Homo sapiens PILRA, Paired immunoglobulin-like type 2 receptor alpha

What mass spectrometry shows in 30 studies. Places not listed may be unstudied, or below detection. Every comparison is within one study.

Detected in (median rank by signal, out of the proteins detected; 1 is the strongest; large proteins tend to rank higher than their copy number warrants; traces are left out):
macrophages [rank 1500 of 3900 (1 study)]
cerebrospinal fluid [rank 900 of 1300 (3 studies, 740 to 940)]
monocyte-derived macrophages [rank 2000 of 5700 (5 studies, 1100 to 3300)]
intermediate monocytes [rank 1900 of 4100 (1 study)]
monocytes (Homo sapiens with Zika virus) [rank 1800 of 2800 (1 study)]
monocytes [rank 1900 of 2800 (1 study)]
neutrophils [rank 2600 of 5000 (1 study)]
blood neutrophils [rank 2500 of 3800 (3 studies, 1800 to 2600)]
microglia [rank 3700 of 7200 (1 study)]
peripheral blood leukemia cells [rank 3400 of 5600 (2 studies, 3300 to 3500)]
peripheral blood mononuclear cells [rank 3800 of 5900 (1 study)]
iPSC-derived microglia [rank 4500 of 6700 (2 studies, 4400 to 4500)]

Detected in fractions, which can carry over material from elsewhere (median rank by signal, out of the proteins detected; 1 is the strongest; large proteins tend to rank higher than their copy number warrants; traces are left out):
monocytes, cell surface [rank 90 of 500 (1 study)]
BJAB cells, cell surface [rank 160 of 940 (1 study)]
monocyte-derived macrophages, cell surface [rank 240 of 890 (1 study)]
ARH-77 cells, cell surface [rank 540 of 2500 (1 study)]

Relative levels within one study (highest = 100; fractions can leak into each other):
EBV B lymphoblastoid cells cell surface 100

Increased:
monocyte-derived myeloid cells from healthy human blood donors vs monocytes from healthy human blood donors | M1 macrophages vs monocytes | 2.2-fold (n=3)
in vitro polarized macrophages derived from blood monocytes of healthy donors | M1 polarization (LPS + IFN-gamma) vs M2 polarization (IL-4 + IL-13) | 3.9-fold (n=3)
urine of people in living kidney transplantation | recipients 4 weeks after transplantation vs donors before transplantation | 4.5-fold (n=23)
urine of people in living kidney transplantation | recipients 1 year after transplantation vs donors before transplantation | 4.3-fold (n=4)

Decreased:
amniotic fluid supernatant from human fetal pregnancies | myelomeningocele vs healthy fetuses | 1.9-fold (n=18)
cerebrospinal fluid from human patients | subarachnoid hemorrhage vs control | 1.9-fold (n=4)
human macrophages cultured on type I collagen | M2a vs M1 polarization, both in 2D culture | 2.9-fold (n=2)

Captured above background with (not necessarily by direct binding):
anti-galectin-9 immunoprecipitates from human monocyte-derived dendritic cells vs anti-IgG isotype control immunoprecipitates from human monocyte-derived dendritic cells | galectin-9 IP vs isotype IgG IP | quantified only in Gal9 IP (n=3)

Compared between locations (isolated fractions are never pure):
Homo sapiens cell surface | RS4;11 B-ALL cells vs EBV B lymphoblastoid cells | quantified only in EBV B cells (n=3)